Escherichia coli Uncharacterized protein YciW (yciW)

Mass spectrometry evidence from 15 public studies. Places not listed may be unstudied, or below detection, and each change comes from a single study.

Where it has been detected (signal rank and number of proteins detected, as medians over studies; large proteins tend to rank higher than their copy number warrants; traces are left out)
cultured cells — rank 1300 of 2100 (10 studies, middle half 850 to 1400)

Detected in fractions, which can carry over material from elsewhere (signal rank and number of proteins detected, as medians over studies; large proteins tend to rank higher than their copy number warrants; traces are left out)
cultured cells, protein aggregates — rank 160 of 2400 (1 study)

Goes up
Escherichia coli K-12 DH5α cells grown in M9LB medium | early stationary phase vs exponential phase | 2.9× (n=3)
OOPS interphase (protein-RNA adducts) from UV-cross-linked Escherichia coli K-12 DH5α cells grown in M9LB medium | early stationary phase vs exponential phase | 1.9× (n=3)
Escherichia coli K-12 MG1655 cells grown in Gutnick minimal medium and nitrogen-starved for 24 h | hfq deletion vs wild type | 1.6× (n=3)
soluble fraction of E. coli delta metC cells grown in minimal medium to stationary phase | Resc4 expression vs natural metC expression | 1.9× (n=3)

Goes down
Escherichia coli K-12 cells | editing-deficient IleRS vs wild-type IleRS, both with clpB deletion and norvaline added | 2.2× (n=4)
Escherichia coli K-12 cells | norvaline added vs no addition, editing-deficient IleRS with clpB deletion | 2.2× (n=4)
Escherichia coli K-12 cells | norvaline added vs no addition, editing-deficient IleRS | 2.8× (n=4)
uropathogenic Escherichia coli CFT073 cells grown in MOPS glucose minimal medium | fur ryhB double deletion vs wild type, anaerobic growth | 1.7× (n=3)
Escherichia coli K-12 DH5α cells grown in M9LB medium | exponential phase vs lag phase | 1.6× (n=3)
Escherichia coli ATCC 25922 grown to early stationary phase in Mueller-Hinton broth | nitroxoline-resistant mutant M1 vs wild type | 2.3× (n=4)
Escherichia coli ATCC 25922 grown to early stationary phase in Mueller-Hinton broth | nitroxoline-resistant mutant M7 vs wild type | 2× (n=4)
Escherichia coli ATCC 25922 cells grown in LB to early stationary phase | corramycin (0.125x MIC) vs DMSO | 3.3× (n=4)
Escherichia coli BW25113 cells grown in M9 minimal medium | glucose plus casamino acids vs glucose only, argR deletion | quantified only in argR glucose (n=3)
Escherichia coli cells grown in M9 minimal medium | glucose plus casamino acids vs glucose only, strain LY177 | 2.3× (n=3)

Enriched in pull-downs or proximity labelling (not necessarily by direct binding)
pull-downs from Escherichia coli MG1655 lysate with His-tag immobilized DXPS | DXPS pull-down vs blank control | quantified only in DXPS bait (n=3, technical repeats)